## Proximity labelling around POLE3-TurboID in S-phase mouse NIH3T3 fibroblasts versus cells without a bait

POLE3 is a small histone-fold accessory subunit of DNA polymerase epsilon, the leading-strand polymerase. Together with POLE4 it binds histone H3-H4 and helps deposit parental histones on the leading strand. Mouse NIH3T3 fibroblasts overexpressing POLE3 fused to the biotin ligase TurboID were synchronized in S phase by double thymidine block and given a one-hour biotin pulse, and biotinylated proteins were captured on streptavidin. Parental NIH3T3 cells without any bait, processed the same way, serve as the control.

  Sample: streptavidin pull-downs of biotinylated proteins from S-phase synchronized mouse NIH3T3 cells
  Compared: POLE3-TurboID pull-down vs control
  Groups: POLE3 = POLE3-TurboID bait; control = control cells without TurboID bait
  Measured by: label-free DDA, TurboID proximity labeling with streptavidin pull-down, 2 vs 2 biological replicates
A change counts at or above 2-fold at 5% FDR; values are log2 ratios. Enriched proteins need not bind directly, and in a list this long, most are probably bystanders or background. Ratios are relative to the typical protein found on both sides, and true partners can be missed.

Of 916 proteins tested, 340 were enriched.

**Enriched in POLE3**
Pole [Q9WVF7]: +12.5, 2/2 agree, q=0.0001; Tpx2 [A2APB8]: +11.9, 2/2 agree, q=3e-05; Mki67 [E9PVX6]: +11.3, 2/2 agree, q=3e-05; Hells [Q60848]: +10.2, 2/2 agree, q=6e-05; Cdca2 [Q14B71]: +10.1, 2/2 agree, q=6e-05; Smarca5 [Q91ZW3]: +10.1, 2/2 agree, q=0.0009; Xab2 [Q9DCD2]: +9.9, 2/2 agree, q=0.002; Nop2 [Q922K7]: +9.3, 2/2 agree, q=0.0001; Hp1bp3 [Q3TEA8]: +9.0, 2/2 agree, q=9e-05; Chd1 [P40201]: +9.0, 2/2 agree, q=6e-05; Srfbp1 [Q9CZ91]: +8.7, 2/2 agree, q=8e-05; Ilf3 [Q9Z1X4]: +8.7, 2/2 agree, q=6e-05; Sf3b1 [Q99NB9]: +8.5, 2/2 agree, q=0.001; Cmtr1 [Q9DBC3]: +8.2, 2/2 agree, q=0.0004; Cebpz [P53569]: +8.2, 2/2 agree, q=0.0006; Numa1 [E9Q7G0]: +7.8, 2/2 agree, q=6e-05; Ipo7 [Q9EPL8]: +7.7, 2/2 agree, q=0.001; Thrap3 [Q569Z6]: +7.7, 2/2 agree, q=0.0001.
Chd4 [Q6PDQ2]: +7.5, 2/2 agree, q=0.0007; Sf3b3 [Q921M3]: +7.1, 2/2 agree, q=0.0001; Phip [Q8VDD9]: +7.0, 2/2 agree, q=0.001; Anln [Q8K298]: +6.9, 2/2 agree, q=0.0009; Dnttip2 [Q8R2M2]: +6.8, 2/2 agree, q=0.0001; Wdhd1 [P59328]: +6.8, 2/2 agree, q=0.0001; Sart1 [Q9Z315]: +6.7, 2/2 agree, q=0.0002; Brd4 [Q9ESU6]: +6.6, 2/2 agree, q=0.0001; Set [Q9EQU5]: +6.6, 2/2 agree, q=0.0001; Cfdp1 [O88271]: +6.5, 2/2 agree, q=0.0001; Rrp1b [Q91YK2]: +6.5, 2/2 agree, q=0.0002; Baz1b [Q9Z277]: +6.4, 2/2 agree, q=0.0001; Msh6 [P54276]: +6.4, 2/2 agree, q=0.0009; Dkc1 [Q9ESX5]: +6.2, 2/2 agree, q=0.0003; Ddx46 [Q569Z5]: +6.0, 2/2 agree, q=0.0001; Acin1 [Q9JIX8]: +5.8, 2/2 agree, q=0.0001; Rfc1 [P35601]: +5.7, 2/2 agree, q=0.0001; Tmpo [Q61033]: +5.7, 2/2 agree, q=0.01.
Rif1 [Q6PR54]: +5.6, 2/2 agree, q=0.0008; Zc3h18 [Q0P678]: +5.6, 2/2 agree, q=0.0002; Snrnp200 [Q6P4T2]: +5.6, 2/2 agree, q=0.0004; Ddx10 [Q80Y44]: +5.6, 2/2 agree, q=0.0001; Zc3h11a [Q6NZF1]: +5.6, 2/2 agree, q=0.0005; Psip1 [Q99JF8]: +5.4, 2/2 agree, q=0.0002; Pcnp [Q6P8I4]: +5.4, 2/2 agree, q=0.0007; Eif4g1 [Q6NZJ6]: +5.3, 2/2 agree, q=0.01; Tcof1 [O08784]: +5.3, 2/2 agree, q=0.0001; Atrx [Q61687]: +5.3, 2/2 agree, q=0.0001; Snrpd2 [P62317]: +5.2, 2/2 agree, q=0.003; Parp1 [P11103]: +5.0, 2/2 agree, q=0.0004; Safb2 [Q80YR5]: +4.9, 2/2 agree, q=0.003; Dhx15 [O35286]: +4.9, 2/2 agree, q=0.001; Bud13 [Q8R149]: +4.9, 2/2 agree, q=0.0001; Jpt2 [Q6PGH2]: +4.8, 2/2 agree, q=0.001; Nsrp1 [Q5NCR9]: +4.7, 2/2 agree, q=0.0003; Nol10 [Q5RJG1]: +4.7, 2/2 agree, q=0.003.
Kif20b [Q80WE4]: +4.7, 2/2 agree, q=0.0006; Rsl1d1 [Q8BVY0]: +4.6, 2/2 agree, q=0.0009; Top2b [Q64511]: +4.5, 2/2 agree, q=0.0004; Nipbl [Q6KCD5]: +4.5, 2/2 agree, q=0.001; Dnmt1 [P13864]: +4.5, 2/2 agree, q=0.001; Nop56 [Q9D6Z1]: +4.5, 2/2 agree, q=0.0004; Ncl [P09405]: +4.4, 2/2 agree, q=0.0001; Smchd1 [Q6P5D8]: +4.4, 2/2 agree, q=0.0004; Nolc1 [E9Q5C9]: +4.4, 2/2 agree, q=0.0007; Rbm25 [B2RY56]: +4.4, 2/2 agree, q=0.0004; Larp7 [Q05CL8]: +4.4, 2/2 agree, q=0.0008; Zc3h14 [Q8BJ05]: +4.3, 2/2 agree, q=0.0009; Spdl1 [Q923A2]: +4.3, 2/2 agree, q=0.04; Junb [P09450]: +4.3, 2/2 agree, q=0.008; Psmc5 [P62196]: +4.2, 2/2 agree, q=0.0003; Rrs1 [Q9CYH6]: +4.2, 2/2 agree, q=0.01; Mybbp1a [Q7TPV4]: +4.0, 2/2 agree, q=0.0001; Tagln [P37804]: +4.0, 2/2 agree, q=0.003.
Agfg1 [Q8K2K6]: +3.9, 2/2 agree, q=0.0004; Cdc40 [Q9DC48]: +3.9, 2/2 agree, q=0.009; Eif2a [Q8BJW6]: +3.9, 2/2 agree, q=0.003; Gtpbp4 [Q99ME9]: +3.9, 2/2 agree, q=0.001; Ssrp1 [Q08943]: +3.8, 2/2 agree, q=0.005; Hdgfl2 [Q3UMU9]: +3.8, 2/2 agree, q=0.0009; Nmt1 [O70310]: +3.8, 2/2 agree, q=0.0009; Rpa1 [Q8VEE4]: +3.8, 2/2 agree, q=0.0002; Pdap1 [Q3UHX2]: +3.8, 2/2 agree, q=0.0006; Ppp1r2 [Q9DCL8]: +3.6, 2/2 agree, q=0.004; Prc1 [Q99K43]: +3.6, 2/2 agree, q=0.002; Npm1 [Q61937]: +3.6, 2/2 agree, q=0.0008; Cwc22 [Q8C5N3]: +3.5, 2/2 agree, q=0.0002; Prr12 [E9PYL2]: +3.5, 2/2 agree, q=0.01; Rbbp6 [P97868]: +3.5, 2/2 agree, q=0.006; Nap1l4 [Q78ZA7]: +3.4, 2/2 agree, q=0.001; Atad5 [Q4QY64]: +3.4, 2/2 agree, q=0.0007; Nap1l1 [P28656]: +3.3, 2/2 agree, q=0.0004.
Ppm1g [Q61074]: +3.3, 2/2 agree, q=0.04; Zmym4 [A2A791]: +3.3, 2/2 agree, q=0.0008; Nup50 [Q9JIH2]: +3.2, 2/2 agree, q=0.001; Sf3a1 [Q8K4Z5]: +3.2, 2/2 agree, q=0.002; Mcm4 [P49717]: +3.2, 2/2 agree, q=0.003; Sf1 [Q64213]: +3.1, 2/2 agree, q=0.005; Bop1 [P97452]: +3.1, 2/2 agree, q=0.01; Nop58 [Q6DFW4]: +3.0, 2/2 agree, q=0.002; Safb [D3YXK2]: +3.0, 2/2 agree, q=0.001; Hmgb1 [P63158]: +2.9, 2/2 agree, q=0.0009; Rtf2 [Q99K95]: +2.9, 2/2 agree, q=0.0009; Hnrnpa1 [P49312]: +2.9, 2/2 agree, q=0.001; Api5 [O35841]: +2.9, 2/2 agree, q=0.003; Ccar1 [Q8CH18]: +2.8, 2/2 agree, q=0.002; Bend3 [Q6PAL0]: +2.8, 2/2 agree, q=0.007; Ssb [P32067]: +2.7, 2/2 agree, q=0.001; Xrn2 [Q9DBR1]: +2.7, 2/2 agree, q=0.001; Cul4b [A2A432]: +2.7, 2/2 agree, q=0.005.
Phf20l1 [Q8CCJ9]: +2.7, 2/2 agree, q=0.003; Ddx21 [Q9JIK5]: +2.6, 2/2 agree, q=0.001; Mpp1 [P70290]: +2.6, 2/2 agree, q=0.01; Ubr5 [Q80TP3]: +2.6, 2/2 agree, q=0.004; Tcea1 [P10711]: +2.6, 2/2 agree, q=0.007; Mta2 [Q9R190]: +2.5, 2/2 agree, q=0.02; Prp4k [Q61136]: +2.5, 2/2 agree, q=0.05; Alyref [O08583]: +2.5, 2/2 agree, q=0.002; Mcm3 [P25206]: +2.4, 2/2 agree, q=0.01; Supt5h [O55201]: +2.4, 2/2 agree, q=0.002; Bclaf1 [Q8K019]: +2.4, 2/2 agree, q=0.003; Cdk13 [Q69ZA1]: +2.3, 2/2 agree, q=0.003; Abcf2 [Q99LE6]: +2.3, 2/2 agree, q=0.01; Top1 [Q04750]: +2.3, 2/2 agree, q=0.008; Hadha [Q8BMS1]: +2.2, 2/2 agree, q=0.003; Ddx5 [Q61656]: +2.2, 2/2 agree, q=0.001; Esco2 [Q8CIB9]: +2.2, 2/2 agree, q=0.002; Eif3c [Q8R1B4]: +2.1, 2/2 agree, q=0.004.
Jade3 [Q6IE82]: +2.1, 2/2 agree, q=0.02; Ranbp2 [Q9ERU9]: +2.1, 2/2 agree, q=0.006; Cct8 [P42932]: +2.0, 2/2 agree, q=0.001; Pla2g4a [P47713]: +1.9, 2/2 agree, q=0.008; Hexim1 [Q8R409]: +1.9, 2/2 agree, q=0.02; Msrb3 [Q8BU85]: +1.9, 2/2 agree, q=0.02; Impact [O55091]: +1.9, 2/2 agree, q=0.005; Pnn [O35691]: +1.8, 2/2 agree, q=0.008; Cast [P51125]: +1.8, 2/2 agree, q=0.006; Bysl [O54825]: +1.7, 2/2 agree, q=0.03; Mcm5 [P49718]: +1.7, 2/2 agree, q=0.009; Txn [P10639]: +1.7, 2/2 agree, q=0.004; Ppp1cc [P63087]: +1.7, 2/2 agree, q=0.01; Cavin1 [O54724]: +1.7, 2/2 agree, q=0.02; Hnrnpm [Q9D0E1]: +1.7, 2/2 agree, q=0.002; Rrbp1 [Q99PL5]: +1.6, 2/2 agree, q=0.006; Hmga1 [P17095]: +1.6, 2/2 agree, q=0.005; Rpl6 [P47911]: +1.5, 2/2 agree, q=0.002.
Tagln2 [Q9WVA4]: +1.5, 2/2 agree, q=0.003; Hnrnpul2 [Q00PI9]: +1.5, 2/2 agree, q=0.01; Rfc4 [Q99J62]: +1.5, 2/2 agree, q=0.01; Gnl3 [Q8CI11]: +1.5, 2/2 agree, q=0.03; Hnrnpk [P61979]: +1.4, 2/2 agree, q=0.004; Hnrnpu [Q8VEK3]: +1.4, 2/2 agree, q=0.004; Npm3 [Q9CPP0]: +1.3, 2/2 agree, q=0.01; Gon4l [Q9DB00]: +1.3, 2/2 agree, q=0.02; Khdrbs1 [Q60749]: +1.3, 2/2 agree, q=0.02; Eif3d [O70194]: +1.3, 2/2 agree, q=0.02; Nono [Q99K48]: +1.2, 2/2 agree, q=0.007; Snrpd3 [P62320]: +1.2, 2/2 agree, q=0.03; Cavin2 [Q63918]: +1.2, 2/2 agree, q=0.03; Nifk [Q91VE6]: +1.2, 2/2 agree, q=0.02; Snrpb/Snrpn [P27048]: +1.2, 2/2 agree, q=0.02; Srrm2 [Q8BTI8]: +1.1, 2/2 agree, q=0.04; Ubap2l [Q80X50]: +1.1, 2/2 agree, q=0.02; Psme3 [P61290]: +1.1, 2/2 agree, q=0.02.
H1-5 [P43276]: +1.1, 2/2 agree, q=0.007; Htatsf1 [Q8BGC0]: +1.1, 2/2 agree, q=0.04; Sarnp [Q9D1J3]: +1.1, 2/2 agree, q=0.02; Papss1 [Q60967]: +1.1, 2/2 agree, q=0.02; Lyar [Q08288]: +1.0, 2/2 agree, q=0.02; Hnrnpa0 [Q9CX86]: +1.0, 2/2 agree, q=0.008; H1-2 [P15864]: +1.0, 2/2 agree, q=0.03; Lmnb1 [P14733]: +1.0, 2/2 agree, q=0.03; Hdgf [P51859]: +1.0, 2/2 agree, q=0.02; Nasp [Q99MD9]: +1.0, 2/2 agree, q=0.01.

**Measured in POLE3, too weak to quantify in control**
Baz1a [O88379]: 2/2 replicates; Prpf3 [Q922U1]: 2/2 replicates; Zzz3 [Q6KAQ7]: 2/2 replicates; Adnp [Q9Z103]: 2/2 replicates; Kat14 [Q8CID0]: 2/2 replicates; Pole3 [Q9JKP7]: 2/2 replicates; Chrac1 [Q9JKP8]: 2/2 replicates; Exosc10 [P56960]: 2/2 replicates; Gpatch4 [Q3TFK5]: 2/2 replicates; Mphosph10 [Q810V0]: 2/2 replicates; Snw1 [Q9CSN1]: 2/2 replicates; Gtf2f2 [Q8R0A0]: 2/2 replicates; Clspn [Q80YR7]: 2/2 replicates; Kif4 [P33174]: 2/2 replicates; Ubtf [P25976]: 2/2 replicates; Knop1 [Q9Z2Q2]: 2/2 replicates; Zfp91 [Q62511]: 2/2 replicates; Wiz [O88286]: 2/2 replicates; Nfix [P70257]: 2/2 replicates; Surf6 [P70279]: 2/2 replicates; Orc3 [Q9JK30]: 2/2 replicates; Topbp1 [Q6ZQF0]: 2/2 replicates; Nat10 [Q8K224]: 2/2 replicates; Pds5b [Q4VA53]: 2/2 replicates; Mga [A2AWL7]: 2/2 replicates; Pogz [Q8BZH4]: 2/2 replicates; Sart3 [Q9JLI8]: 2/2 replicates.
Rbm28 [Q8CGC6]: 2/2 replicates; Zeb2 [Q9R0G7]: 2/2 replicates; Cdc73 [Q8JZM7]: 2/2 replicates; Prrx1 [P63013]: 2/2 replicates; Fosl2 [P47930]: 2/2 replicates; Gatad2a [Q8CHY6]: 2/2 replicates; Glyr1 [Q922P9]: 2/2 replicates; Ik [Q9Z1M8]: 2/2 replicates; Med12 [A2AGH6]: 2/2 replicates; Paf1 [Q8K2T8]: 2/2 replicates; Cebpb [P28033]: 2/2 replicates; Chtf18 [Q8BIW9]: 2/2 replicates; Cdca5 [Q9CPY3]: 2/2 replicates; Mecom [P14404]: 2/2 replicates; Sox9/Sox8 [Q04887]: 2/2 replicates; Pinx1 [Q9CZX5]: 2/2 replicates; Znf462 [B1AWL2]: 2/2 replicates; Arhgap11a [Q80Y19]: 2/2 replicates; Strbp [Q91WM1]: 2/2 replicates; Ahctf1 [Q8CJF7]: 2/2 replicates; Ccar2 [Q8VDP4]: 2/2 replicates; Tdp2 [Q9JJX7]: 2/2 replicates; Rtf1 [A2AQ19]: 2/2 replicates; Mphosph8 [Q3TYA6]: 2/2 replicates; Pole4 [Q9CQ36]: 2/2 replicates; Smap [Q9R0P4]: 2/2 replicates; Kri1 [Q8VDQ9]: 2/2 replicates.
Mis18bp1 [Q80WQ8]: 2/2 replicates; Nup98 [Q6PFD9]: 2/2 replicates; Stambpl1 [Q76N33]: 2/2 replicates; Ddx51 [Q6P9R1]: 2/2 replicates; Ranbp3 [Q9CT10]: 2/2 replicates; Mfap1b/Mfap1a [C0HKD9]: 2/2 replicates; Zgrf1 [Q0VGT4]: 2/2 replicates; Ccdc102a [Q3TMW1]: 2/2 replicates; Znf638 [Q61464]: 2/2 replicates; Znf281 [Q99LI5]: 2/2 replicates; Chd8 [Q09XV5]: 2/2 replicates; Mdc1 [Q5PSV9]: 2/2 replicates; Rrp7a [Q9D1C9]: 2/2 replicates; Adnp2 [Q8CHC8]: 2/2 replicates; Knl1 [Q66JQ7]: 2/2 replicates; Pias4 [Q9JM05]: 2/2 replicates; Kdm5a [Q3UXZ9]: 2/2 replicates; Pes1 [Q9EQ61]: 2/2 replicates; Dcaf13 [Q6PAC3]: 2/2 replicates; Spag7 [Q7TNE3]: 2/2 replicates; Atad2 [Q8CDM1]: 2/2 replicates; Tirap [Q99JY1]: 2/2 replicates; Znf280c [Q6P3Y5]: 2/2 replicates; Phf2 [Q9WTU0]: 2/2 replicates; Sugp2 [Q8CH09]: 2/2 replicates; Nsd3 [Q6P2L6]: 2/2 replicates; Cdk11b [P24788]: 2/2 replicates.
Ccnt1 [Q9QWV9]: 2/2 replicates; Rnf169 [E9Q7F2]: 2/2 replicates; Zmat2 [Q9CPW7]: 2/2 replicates; Lypla2 [Q9WTL7]: 2/2 replicates; Taf9/Taf9b [Q8VI33]: 2/2 replicates; Paxip1 [Q6NZQ4]: 2/2 replicates; Nop53 [Q8BK35]: 2/2 replicates; Jun [P05627]: 2/2 replicates; Eloa [Q8CB77]: 2/2 replicates; Kdm3b [Q6ZPY7]: 2/2 replicates; Cdca7 [Q9D0M2]: 2/2 replicates; Znhit6 [Q3UFB2]: 2/2 replicates; Znf518b [B2RRE4]: 2/2 replicates; Pus7 [Q91VU7]: 2/2 replicates; Lig3 [P97386]: 2/2 replicates; Spty2d1 [Q68FG3]: 2/2 replicates; Papolg [Q6PCL9]: 2/2 replicates; Nvl [Q9DBY8]: 2/2 replicates; IntS13 [Q8QZV7]: 2/2 replicates; Dr1 [Q91WV0]: 2/2 replicates; Gpatch8 [A2A6A1]: 2/2 replicates; Ddx50 [Q99MJ9]: 2/2 replicates; Utp3 [Q9JI13]: 2/2 replicates; Tasor2 [Q5DTT3]: 2/2 replicates; Nusap1 [Q9ERH4]: 2/2 replicates; Ehmt1 [Q5DW34]: 2/2 replicates; Kdm3a [Q6PCM1]: 2/2 replicates.
Cwf19l2 [Q8BG79]: 2/2 replicates; Jund [P15066]: 2/2 replicates; Map6 [Q7TSJ2]: 2/2 replicates; Tex10 [Q3URQ0]: 2/2 replicates; Slu7 [Q8BHJ9]: 2/2 replicates; Wdr46 [Q9Z0H1]: 2/2 replicates; Trim24 [Q64127]: 2/2 replicates; Tfip11 [Q9ERA6]: 2/2 replicates; Prpf4 [Q9DAW6]: 2/2 replicates; Gtf2f1 [Q3THK3]: 2/2 replicates; Phf21a [Q6ZPK0]: 2/2 replicates; Wbp11 [Q923D5]: 2/2 replicates; Med15 [Q924H2]: 2/2 replicates; Phax [Q9JJT9]: 2/2 replicates; Kifc1 [Q9QWT9]: 2/2 replicates; Mbtd1 [Q6P5G3]: 2/2 replicates; Kif2c [Q922S8]: 2/2 replicates; Coil [Q5SU73]: 2/2 replicates; Rbm19 [Q8R3C6]: 2/2 replicates; Nepro [Q8R2U2]: 2/2 replicates; Arid4b [A2CG63]: 2/2 replicates; Noc3l [Q8VI84]: 2/2 replicates; Lsm11 [Q8BUV6]: 2/2 replicates; Ankrd11 [E9Q4F7]: 2/2 replicates; Ctcf [Q61164]: 2/2 replicates; Ccdc174 [Q3U155]: 2/2 replicates; Phf23 [Q8BSN5]: 2/2 replicates.
Cdca8 [Q8BHX3]: 2/2 replicates; Nelfe [P19426]: 2/2 replicates; Sde2 [Q8K1J5]: 2/2 replicates; Zc3h4 [Q6ZPZ3]: 2/2 replicates; Kmt2a [P55200]: 2/2 replicates; Ash1l [Q99MY8]: 2/2 replicates; Mafg [O54790]: 2/2 replicates; Usp1 [Q8BJQ2]: 2/2 replicates; Wipi2 [Q80W47]: 2/2 replicates; Gtf2b [P62915]: 2/2 replicates; Mre11 [Q61216]: 2/2 replicates; Tcerg1 [Q8CGF7]: 2/2 replicates; Hjurp [Q6PG16]: 2/2 replicates; Raly [Q64012]: 2/2 replicates; Psme3ip1 [Q91WE2]: 2/2 replicates; Fnbp4 [Q6ZQ03]: 2/2 replicates; Comt [O88587]: 2/2 replicates; Ncbp3 [Q8BZR9]: 2/2 replicates; Taf1 [Q80UV9]: 2/2 replicates; Urb1 [Q571H0]: 2/2 replicates; Brd7 [O88665]: 2/2 replicates; Zfp62 [Q8C827]: 2/2 replicates; Pdcd11 [Q6NS46]: 2/2 replicates; Wbp4 [Q61048]: 2/2 replicates; Cdkn2aip [Q8BI72]: 2/2 replicates; Ncor1 [Q60974]: 2/2 replicates; Aff4 [Q9ESC8]: 2/2 replicates.
Prpf18 [Q8BM39]: 2/2 replicates; Cenpc [P49452]: 2/2 replicates; Rnf168 [Q80XJ2]: 2/2 replicates; Orc1 [Q9Z1N2]: 2/2 replicates; Arid2 [E9Q7E2]: 2/2 replicates; Gpatch11 [Q3UFS4]: 2/2 replicates.

The catalytic subunit of polymerase epsilon (POLE) is the most strongly enriched protein, and POLE3 itself was detected only with the bait. CHRAC1, BAZ1A and SMARCA5 are also enriched; POLE3 is known to be part of the CHRAC chromatin-remodelling complex with these proteins. As the control lacks a ligase, many abundant nuclear and splicing proteins that any nuclear TurboID would label also appear, so enrichment reflects nuclear proximity more than specific binding.